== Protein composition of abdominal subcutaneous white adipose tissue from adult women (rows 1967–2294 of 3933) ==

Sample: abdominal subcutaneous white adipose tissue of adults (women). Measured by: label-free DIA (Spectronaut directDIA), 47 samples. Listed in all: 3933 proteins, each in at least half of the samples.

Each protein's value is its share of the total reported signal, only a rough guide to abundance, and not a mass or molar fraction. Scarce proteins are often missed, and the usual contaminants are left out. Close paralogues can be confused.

rank,symbol,description,amount (ppm),seen in
1967,LAMTOR3,Ragulator complex protein LAMTOR3,37,45/47
1968,LRPAP1,Alpha-2-macroglobulin receptor-associated protein,37,45/47
1969,AARSD1,Alanyl-tRNA editing protein Aarsd1,37,47/47
1970,FAM114A1,Protein NOXP20,37,47/47
1971,ZYX,Zyxin,37,47/47
1972,GP1BA,Platelet glycoprotein Ib alpha chain,37,47/47
1973,AP3M1,AP-3 complex subunit mu-1,37,46/47
1974,EPS8,Epidermal growth factor receptor kinase substrate 8,37,45/47
1975,TANGO2,Transport and Golgi organization protein 2 homolog,37,47/47
1976,ASPN,Asporin,37,47/47
1977,GPC6,Glypican-6,37,46/47
1978,COMMD10,COMM domain-containing protein 10,37,44/47
1979,BTF3,Transcription factor BTF3,37,44/47
1980,SAFB,Scaffold attachment factor B1,37,40/47
1981,TRAPPC4,Trafficking protein particle complex subunit 4,37,45/47
1982,LMF1,Lipase maturation factor 1,37,46/47
1983,UQCRH,"Cytochrome b-c1 complex subunit 6, mitochondrial",37,47/47
1984,NT5E,5'-nucleotidase,37,47/47
1985,UAP1,UDP-N-acetylhexosamine pyrophosphorylase,37,46/47
1986,TKFC,Triokinase/FMN cyclase,37,47/47
1987,RAB5B,Ras-related protein Rab-5B,37,47/47
1988,CZIB,CXXC motif containing zinc binding protein,37,47/47
1989,MOGS,Mannosyl-oligosaccharide glucosidase,37,47/47
1990,PAPOLA,"Isoform of P51003, Polynucleotide adenylyltransferase",36,34/47
1991,THEM6,Protein THEM6,36,47/47
1992,PNPT1,"Polyribonucleotide nucleotidyltransferase 1, mitochondrial",36,47/47
1993,RGL2,Ral guanine nucleotide dissociation stimulator-like 2,36,44/47
1994,CD109,CD109 antigen,36,47/47
1995,PNPLA2,Patatin-like phospholipase domain-containing protein 2,36,47/47
1996,SERGEF,"Isoform of Q9UGK8, Secretion-regulating guanine nucleotide exchange factor",36,43/47
1997,ENSG00000284292,Actin-related protein 2/3 complex subunit 1A,36,47/47
1998,ARHGAP18,Rho GTPase-activating protein 18,36,47/47
1999,ACP1,Low molecular weight phosphotyrosine protein phosphatase,36,47/47
2000,MACROH2A2,Core histone macro-H2A.2,36,47/47
2001,ERLEC1,Endoplasmic reticulum lectin 1,36,47/47
2002,PDHB,"Pyruvate dehydrogenase E1 component subunit beta, mitochondrial",36,47/47
2003,C1QA,Complement C1q subcomponent subunit A,36,45/47
2004,MAGOH/MAGOHB,Protein mago nashi homolog,36,47/47
2005,EIF2S1,Eukaryotic translation initiation factor 2 subunit 1,36,46/47
2006,ZBTB20,Zinc finger and BTB domain-containing protein 20,36,46/47
2007,NONO,Non-POU domain-containing octamer-binding protein,36,47/47
2008,GSTM4,Glutathione S-transferase Mu 4,36,47/47
2009,EPDR1,Mammalian ependymin-related protein 1,36,47/47
2010,ATP6V1E1,V-type proton ATPase subunit E 1,36,47/47
2011,SELENOM,Selenoprotein M,36,42/47
2012,SSB,Lupus La protein,36,47/47
2013,GSDMD,Gasdermin-D,36,44/47
2014,NANS,N-acetylneuraminate-9-phosphate synthase,36,47/47
2015,BCKDHA,"2-oxoisovalerate dehydrogenase subunit alpha, mitochondrial",36,47/47
2016,EPX,Eosinophil peroxidase,36,42/47
2017,IL10RA,Interleukin-10 receptor subunit alpha,36,42/47
2018,TOM1,Target of Myb1 membrane trafficking protein,36,47/47
2019,MTCH1,Mitochondrial carrier homolog 1,36,47/47
2020,S100A13,Protein S100-A13,36,46/47
2021,TIMMDC1,"Complex I assembly factor TIMMDC1, mitochondrial",36,47/47
2022,DDX19A,ATP-dependent RNA helicase DDX19A,36,47/47
2023,OCRL,Inositol polyphosphate 5-phosphatase OCRL,36,44/47
2024,SBF2,Myotubularin-related protein 13,36,38/47
2025,HYI,Putative hydroxypyruvate isomerase,36,42/47
2026,IQSEC1,IQ motif and SEC7 domain-containing protein 1,36,45/47
2027,YARS2,"Tyrosine--tRNA ligase, mitochondrial",36,47/47
2028,TIMM50,Mitochondrial import inner membrane translocase subunit TIM50,36,44/47
2029,PPM1B,Protein phosphatase 1B,36,47/47
2030,RHOT1,Mitochondrial Rho GTPase 1,36,44/47
2031,PFDN1,Prefoldin subunit 1,36,47/47
2032,DUSP23,Dual specificity protein phosphatase 23,36,46/47
2033,CLEC14A,C-type lectin domain family 14 member A,36,47/47
2034,STX2,Syntaxin-2,36,47/47
2035,TRIP10,Cdc42-interacting protein 4,35,47/47
2036,APOL2,"Isoform of Q9BQE5, Apolipoprotein L2",35,47/47
2037,DHRS4,Dehydrogenase/reductase SDR family member 4,35,42/47
2038,GDPGP1,GDP-D-glucose phosphorylase 1,35,41/47
2039,PABPN1/BCL2L2,Polyadenylate-binding protein 2,35,27/47
2040,PMPCB,Mitochondrial-processing peptidase subunit beta,35,47/47
2041,STK38,Serine/threonine-protein kinase 38,35,43/47
2042,COL6A6,Collagen alpha-6(VI) chain,35,47/47
2043,MOB1B/MOB1A,MOB kinase activator 1B,35,47/47
2044,WBP2,WW domain-binding protein 2,35,27/47
2045,STK10,Serine/threonine-protein kinase 10,35,47/47
2046,CYRIB,CYFIP-related Rac1 interactor B,35,47/47
2047,TPP2,Tripeptidyl-peptidase 2,35,47/47
2048,GAPVD1,GTPase-activating protein and VPS9 domain-containing protein 1,35,47/47
2049,LOXL4,Lysyl oxidase homolog 4,35,46/47
2050,SUPT6H,Transcription elongation factor SPT6,35,38/47
2051,CLIP2,CAP-Gly domain-containing linker protein 2,35,47/47
2052,SRP9,Signal recognition particle 9 kDa protein,35,47/47
2053,HDHD5,Haloacid dehalogenase-like hydrolase domain-containing 5,35,47/47
2054,STK4,Serine/threonine-protein kinase 4,35,47/47
2055,PSMB5,Proteasome subunit beta type-5,35,47/47
2056,PGGT1B,Geranylgeranyl transferase type-1 subunit beta,35,42/47
2057,DNAJC3,DnaJ homolog subfamily C member 3,35,46/47
2058,PPP2R5A,Serine/threonine-protein phosphatase 2A 56 kDa regulatory subunit alpha isoform,35,47/47
2059,ACSF2,"Medium-chain acyl-CoA ligase ACSF2, mitochondrial",35,47/47
2060,OXCT1,"Succinyl-CoA:3-ketoacid coenzyme A transferase 1, mitochondrial",35,47/47
2061,PTPRG,Receptor-type tyrosine-protein phosphatase gamma,35,44/47
2062,DNAJB11,DnaJ homolog subfamily B member 11,35,47/47
2063,COMMD7,COMM domain-containing protein 7,35,46/47
2064,SLC16A7,Monocarboxylate transporter 2,35,47/47
2065,PPP1R21,Protein phosphatase 1 regulatory subunit 21,35,47/47
2066,FARP1,"FERM, ARHGEF and pleckstrin domain-containing protein 1",35,47/47
2067,ABHD11,sn-1-specific diacylglycerol lipase ABHD11,35,46/47
2068,DERA,Deoxyribose-phosphate aldolase,35,47/47
2069,STAT5B,Signal transducer and activator of transcription 5B,35,43/47
2070,IMPDH2,Inosine-5'-monophosphate dehydrogenase 2,35,47/47
2071,GGCT,Gamma-glutamylcyclotransferase,35,47/47
2072,PICALM,Phosphatidylinositol-binding clathrin assembly protein,35,47/47
2073,HLA-DQA1,"HLA class II histocompatibility antigen, DQ alpha 1 chain",35,45/47
2074,GFM1,"Elongation factor G, mitochondrial",35,45/47
2075,SUPT5H,Transcription elongation factor SPT5,35,47/47
2076,ADA,Adenosine deaminase,35,47/47
2077,SLC38A10,Solute carrier family 38 member 10,35,47/47
2078,NUDT9,"ADP-ribose pyrophosphatase, mitochondrial",35,47/47
2079,ATP2A3,Sarcoplasmic/endoplasmic reticulum calcium ATPase 3,35,47/47
2080,COG7,Conserved oligomeric Golgi complex subunit 7,35,47/47
2081,NENF,Neudesin,34,41/47
2082,NUDT16,U8 snoRNA-decapping enzyme,34,47/47
2083,PLBD2,Putative phospholipase B-like 2,34,45/47
2084,PRKAB1,5'-AMP-activated protein kinase subunit beta-1,34,47/47
2085,CASK,Peripheral plasma membrane protein CASK,34,45/47
2086,WDFY1,WD repeat and FYVE domain-containing protein 1,34,38/47
2087,STX16,Syntaxin-16,34,47/47
2088,LSM8,U6 snRNA-associated Sm-like protein LSm8,34,28/47
2089,MRPS34,Small ribosomal subunit protein mS34,34,47/47
2090,MTMR1,Phosphatidylinositol-3-phosphate phosphatase MTMR1,34,47/47
2091,STT3A,Dolichyl-diphosphooligosaccharide--protein glycosyltransferase subunit STT3A,34,47/47
2092,SHMT1,"Serine hydroxymethyltransferase, cytosolic",34,47/47
2093,ACTN2,Alpha-actinin-2,34,47/47
2094,PTPRA,Receptor-type tyrosine-protein phosphatase alpha,34,43/47
2095,CEP170,Centrosomal protein of 170 kDa,34,44/47
2096,POFUT2,GDP-fucose protein O-fucosyltransferase 2,34,47/47
2097,MSRB2,"Methionine-R-sulfoxide reductase B2, mitochondrial",34,47/47
2098,PREB,Guanine nucleotide-exchange factor SEC12,34,46/47
2099,NUP133,Nuclear pore complex protein Nup133,34,47/47
2100,PPP1R1B,Protein phosphatase 1 regulatory subunit 1B,34,47/47
2101,PGRMC1,Membrane-associated progesterone receptor component 1,34,47/47
2102,INF2,Inverted formin-2,34,47/47
2103,LGMN,Legumain,34,47/47
2104,MYG1,MYG1 exonuclease,34,46/47
2105,ALG12,"Dol-P-Man:Man(7)GlcNAc(2)-PP-Dol alpha-1,6-mannosyltransferase",34,45/47
2106,PALMD,Palmdelphin,34,47/47
2107,MAT2B,Methionine adenosyltransferase 2 subunit beta,34,47/47
2108,DNAJB1,DnaJ homolog subfamily B member 1,34,47/47
2109,MRPS23,Small ribosomal subunit protein mS23,34,44/47
2110,SMARCD2,SWI/SNF-related matrix-associated actin-dependent regulator of chromatin subfamily D member 2,34,47/47
2111,PLAT,Tissue-type plasminogen activator,34,46/47
2112,NUDT5,ADP-sugar pyrophosphatase,34,47/47
2113,CDK5,Cyclin-dependent kinase 5,34,47/47
2114,ATP6V1H,V-type proton ATPase subunit H,34,47/47
2115,CDC37,Hsp90 co-chaperone Cdc37,34,47/47
2116,UBA5,Ubiquitin-like modifier-activating enzyme 5,34,47/47
2117,DECR2,"Peroxisomal 2,4-dienoyl-CoA reductase [(3E)-enoyl-CoA-producing]",34,47/47
2118,CLTB,Clathrin light chain B,34,47/47
2119,NOTCH2,Neurogenic locus notch homolog protein 2,34,47/47
2120,FADS3,Fatty acid desaturase 3,33,47/47
2121,STT3B,Dolichyl-diphosphooligosaccharide--protein glycosyltransferase subunit STT3B,33,47/47
2122,YBX3,Y-box-binding protein 3,33,47/47
2123,PEX14,Peroxisomal membrane protein PEX14,33,47/47
2124,TCERG1,Transcription elongation regulator 1,33,46/47
2125,GPX8,Probable glutathione peroxidase 8,33,47/47
2126,PLD3,5'-3' exonuclease PLD3,33,46/47
2127,FAM234A,Protein FAM234A,33,44/47
2128,TRIM21,E3 ubiquitin-protein ligase TRIM21,33,47/47
2129,PTRHD1,Putative peptidyl-tRNA hydrolase PTRHD1,33,46/47
2130,SNRNP70,U1 small nuclear ribonucleoprotein 70 kDa,33,47/47
2131,SEC14L4,SEC14-like protein 4,33,47/47
2132,ITIH3,Inter-alpha-trypsin inhibitor heavy chain H3,33,47/47
2133,NT5C2,Cytosolic purine 5'-nucleotidase,33,47/47
2134,CD300LG,CMRF35-like molecule 9,33,46/47
2135,METAP1,Methionine aminopeptidase 1,33,43/47
2136,MRC2,C-type mannose receptor 2,33,45/47
2137,ETFDH,"Electron transfer flavoprotein-ubiquinone oxidoreductase, mitochondrial",33,47/47
2138,TXNRD1,"Thioredoxin reductase 1, cytoplasmic",33,47/47
2139,NDUFV3,"NADH dehydrogenase [ubiquinone] flavoprotein 3, mitochondrial",33,47/47
2140,SRM,Spermidine synthase,33,45/47
2141,FNTB,Protein farnesyltransferase subunit beta,33,44/47
2142,FBXL8,F-box/LRR-repeat protein 8,33,45/47
2143,CPNE1,Copine-1,33,46/47
2144,MYADM,Myeloid-associated differentiation marker,33,35/47
2145,VPS13A,Intermembrane lipid transfer protein VPS13A,33,47/47
2146,EPS15,Epidermal growth factor receptor substrate 15,33,47/47
2147,EXOC5,Exocyst complex component 5,33,46/47
2148,FUBP3,Far upstream element-binding protein 3,33,47/47
2149,PACS1,Phosphofurin acidic cluster sorting protein 1,33,47/47
2150,CTSA,Lysosomal protective protein,33,47/47
2151,VPS13C,Intermembrane lipid transfer protein VPS13C,33,47/47
2152,HSPA2,Heat shock-related 70 kDa protein 2,33,46/47
2153,HDDC2,5'-deoxynucleotidase HDDC2,33,47/47
2154,MRPS31,Small ribosomal subunit protein mS31,33,40/47
2155,RASA1,Ras GTPase-activating protein 1,33,45/47
2156,SLC30A1,Proton-coupled zinc antiporter SLC30A1,33,47/47
2157,PSMB7,Proteasome subunit beta type-7,33,47/47
2158,PLIN3,Perilipin-3,33,47/47
2159,ATXN2L,Ataxin-2-like protein,33,46/47
2160,GTF2I,General transcription factor II-I,33,47/47
2161,HIKESHI,Protein Hikeshi,33,41/47
2162,DAB2,Disabled homolog 2,33,47/47
2163,BNIP3L,BCL2/adenovirus E1B 19 kDa protein-interacting protein 3-like,33,47/47
2164,MPP7,MAGUK p55 subfamily member 7,32,47/47
2165,CHID1,Chitinase domain-containing protein 1,32,46/47
2166,SMCHD1,Structural maintenance of chromosomes flexible hinge domain-containing protein 1,32,47/47
2167,CORO1A,Coronin-1A,32,47/47
2168,POGLUT3,Protein O-glucosyltransferase 3,32,47/47
2169,LOXL2,Lysyl oxidase homolog 2,32,46/47
2170,TTLL12,Tubulin--tyrosine ligase-like protein 12,32,45/47
2171,HLA-F,"HLA class I histocompatibility antigen, alpha chain F",32,47/47
2172,NME3,Nucleoside diphosphate kinase 3,32,47/47
2173,ARFGEF2,Brefeldin A-inhibited guanine nucleotide-exchange protein 2,32,39/47
2174,EIF3M,Eukaryotic translation initiation factor 3 subunit M,32,46/47
2175,ATP6V0D1,V-type proton ATPase subunit d 1,32,47/47
2176,RBM14,RNA-binding protein 14,32,47/47
2177,AUH,"Methylglutaconyl-CoA hydratase, mitochondrial",32,46/47
2178,HTRA2,"Serine protease HTRA2, mitochondrial",32,46/47
2179,CFI,Complement factor I,32,45/47
2180,SRP54,Signal recognition particle subunit SRP54,32,47/47
2181,ORMDL3,ORM1-like protein 3,32,47/47
2182,TUBG1,Tubulin gamma-1 chain,32,47/47
2183,SUN1,SUN domain-containing protein 1,32,47/47
2184,ENY2,Transcription and mRNA export factor ENY2,32,47/47
2185,CASP1,Caspase-1,32,45/47
2186,SERPINB5,Serpin B5,32,26/47
2187,NUCB1,Nucleobindin-1,32,47/47
2188,GIMAP1-GIMAP5,"GIMAP1-GIMAP5 readthrough, GIMAP1-GIMAP5 readthrough",32,43/47
2189,BPI,Bactericidal permeability-increasing protein,32,42/47
2190,SGCG,Gamma-sarcoglycan,32,47/47
2191,NUP214,Nuclear pore complex protein Nup214,32,47/47
2192,ZMPSTE24,CAAX prenyl protease 1 homolog,32,46/47
2193,IGF2R,Cation-independent mannose-6-phosphate receptor,32,47/47
2194,UFM1,Ubiquitin-fold modifier 1,32,37/47
2195,MRI1,Methylthioribose-1-phosphate isomerase,32,45/47
2196,DRG1,Developmentally-regulated GTP-binding protein 1,32,45/47
2197,PSPH,Phosphoserine phosphatase,32,47/47
2198,HBM,Hemoglobin subunit mu,32,46/47
2199,PPP6R3,Serine/threonine-protein phosphatase 6 regulatory subunit 3,32,47/47
2200,SPTLC1,Serine palmitoyltransferase 1,31,47/47
2201,ECM2,Extracellular matrix protein 2,31,45/47
2202,TVP23C/TVP23B,Golgi apparatus membrane protein TVP23 homolog C,31,43/47
2203,BCS1L,Mitochondrial chaperone BCS1,31,47/47
2204,SARS1,"Serine--tRNA ligase, cytoplasmic",31,47/47
2205,VPS33A,Vacuolar protein sorting-associated protein 33A,31,47/47
2206,PURB,Transcriptional regulator protein Pur-beta,31,47/47
2207,SPAG9,C-Jun-amino-terminal kinase-interacting protein 4,31,47/47
2208,SKP1,S-phase kinase-associated protein 1,31,47/47
2209,BSDC1,BSD domain-containing protein 1,31,47/47
2210,INPP1,Inositol polyphosphate 1-phosphatase,31,34/47
2211,OSTF1,Osteoclast-stimulating factor 1,31,46/47
2212,NFIX,Nuclear factor 1 X-type,31,43/47
2213,C8A,Complement component C8 alpha chain,31,41/47
2214,NMT2,Glycylpeptide N-tetradecanoyltransferase 2,31,47/47
2215,CHRDL1,Chordin-like protein 1,31,44/47
2216,MTOR,Serine/threonine-protein kinase mTOR,31,47/47
2217,RASIP1,Ras-interacting protein 1,31,47/47
2218,NBN,Nibrin,31,47/47
2219,TRAPPC6B,Trafficking protein particle complex subunit 6B,31,46/47
2220,SKIC2,Superkiller complex protein 2,31,46/47
2221,MTAP,S-methyl-5'-thioadenosine phosphorylase,31,46/47
2222,PPP2R2A,Serine/threonine-protein phosphatase 2A 55 kDa regulatory subunit B alpha isoform,31,47/47
2223,DDI2,Protein DDI1 homolog 2,31,46/47
2224,CMAS,N-acylneuraminate cytidylyltransferase,31,46/47
2225,OSBPL9,Oxysterol-binding protein-related protein 9,31,44/47
2226,TM7SF2,Delta(14)-sterol reductase TM7SF2,31,46/47
2227,BDH2,Dehydrogenase/reductase SDR family member 6,31,43/47
2228,PTPN6,Tyrosine-protein phosphatase non-receptor type 6,31,47/47
2229,APOL1,Apolipoprotein L1,31,40/47
2230,EIF4E3,Eukaryotic translation initiation factor 4E type 3,31,47/47
2231,PLVAP,Plasmalemma vesicle-associated protein,31,47/47
2232,H2AC20/H2AC18,Histone H2A type 2-C,31,47/47
2233,LHPP,Phospholysine phosphohistidine inorganic pyrophosphate phosphatase,31,47/47
2234,NAA15,"N-alpha-acetyltransferase 15, NatA auxiliary subunit",31,47/47
2235,CTIF,CBP80/20-dependent translation initiation factor,31,46/47
2236,PEAR1,Platelet endothelial aggregation receptor 1,31,41/47
2237,SEPTIN8,Septin-8,31,47/47
2238,SUB1,Activated RNA polymerase II transcriptional coactivator p15,31,46/47
2239,SGCB,Beta-sarcoglycan,31,44/47
2240,C2CD2,C2 domain-containing protein 2,30,47/47
2241,MAN2B2,Epididymis-specific alpha-mannosidase,30,44/47
2242,ABCE1,ATP-binding cassette sub-family E member 1,30,47/47
2243,IFIT1,Antiviral innate immune response effector IFIT1,30,47/47
2244,ARHGEF1,Rho guanine nucleotide exchange factor 1,30,47/47
2245,NUDT21,Cleavage and polyadenylation specificity factor subunit 5,30,45/47
2246,ARHGEF17,Rho guanine nucleotide exchange factor 17,30,47/47
2247,SRPX2,Sushi repeat-containing protein SRPX2,30,44/47
2248,PPCDC,Phosphopantothenoylcysteine decarboxylase,30,47/47
2249,SIRT2,NAD-dependent protein deacetylase sirtuin-2,30,47/47
2250,ENO3,Beta-enolase,30,46/47
2251,DOCK7,Dedicator of cytokinesis protein 7,30,47/47
2252,EIF2B3,Translation initiation factor eIF2B subunit gamma,30,42/47
2253,C1R,Complement C1r subcomponent,30,45/47
2254,DAAM1,Disheveled-associated activator of morphogenesis 1,30,47/47
2255,PLTP,Phospholipid transfer protein,30,38/47
2256,P3H1,Prolyl 3-hydroxylase 1,30,44/47
2257,ARPC1A,Actin-related protein 2/3 complex subunit 1A,30,43/47
2258,ERH,Enhancer of rudimentary homolog,30,47/47
2259,ITGB4,Integrin beta-4,30,46/47
2260,SMC1A,Structural maintenance of chromosomes protein 1A,30,47/47
2261,SNRPA,U1 small nuclear ribonucleoprotein A,30,42/47
2262,DOCK9,Dedicator of cytokinesis protein 9,30,44/47
2263,VAPB,Vesicle-associated membrane protein-associated protein B/C,30,45/47
2264,STRAP,Serine-threonine kinase receptor-associated protein,30,47/47
2265,RCN1,Reticulocalbin-1,30,47/47
2266,AKR1B1,Aldo-keto reductase family 1 member B1,30,47/47
2267,ABHD15,Protein ABHD15,30,47/47
2268,SHMT2,"Serine hydroxymethyltransferase, mitochondrial",30,47/47
2269,GLUL,Glutamine synthetase,30,47/47
2270,MFAP5,Microfibrillar-associated protein 5,30,47/47
2271,SIGLEC1,Sialoadhesin,30,47/47
2272,TNS2,Tensin-2,30,47/47
2273,SHANK3,SH3 and multiple ankyrin repeat domains protein 3,30,47/47
2274,CAPZA1,F-actin-capping protein subunit alpha-1,30,46/47
2275,STMN1,Stathmin,30,47/47
2276,EIF4G1,Eukaryotic translation initiation factor 4 gamma 1,30,47/47
2277,REEP6,Receptor expression-enhancing protein 6,30,47/47
2278,SIRT5,"NAD-dependent protein deacylase sirtuin-5, mitochondrial",30,45/47
2279,TRIM25,E3 ubiquitin/ISG15 ligase TRIM25,30,47/47
2280,MRPL41,Large ribosomal subunit protein mL41,30,46/47
2281,EIF4A3,Eukaryotic initiation factor 4A-III,30,37/47
2282,CCDC22,Coiled-coil domain-containing protein 22,30,47/47
2283,DOCK1,"Isoform of Q14185, Dedicator of cytokinesis protein 1",30,47/47
2284,PDAP1,28 kDa heat- and acid-stable phosphoprotein,30,45/47
2285,CUL2,Cullin-2,30,47/47
2286,CCS,Copper chaperone for superoxide dismutase,29,46/47
2287,ARPIN,Arpin,29,47/47
2288,TARS3,"Threonine--tRNA ligase 2, cytoplasmic",29,46/47
2289,NISCH,Nischarin,29,44/47
2290,PTMS,Parathymosin,29,46/47
2291,PIK3R4,Phosphoinositide 3-kinase regulatory subunit 4,29,47/47
2292,HNRNPH3,Heterogeneous nuclear ribonucleoprotein H3,29,47/47
2293,CBL,E3 ubiquitin-protein ligase CBL,29,44/47
2294,MRPL40,Large ribosomal subunit protein mL40,29,46/47